## DG 20:0_18:1

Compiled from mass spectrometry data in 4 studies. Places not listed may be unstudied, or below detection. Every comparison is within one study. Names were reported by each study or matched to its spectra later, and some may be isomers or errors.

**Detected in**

• whole body (Haemonchus contortus) | 1 study
• HEK293 cells (Homo sapiens) | 1 study
• A375 cells (Homo sapiens) | 1 study
• adrenal gland (Mus musculus) | 1 study
• kidney (Mus musculus) | 1 study
• small intestine (Mus musculus) | 1 study
• white adipose tissue (Mus musculus) | 1 study
• adipose tissue (Mus musculus) | 1 study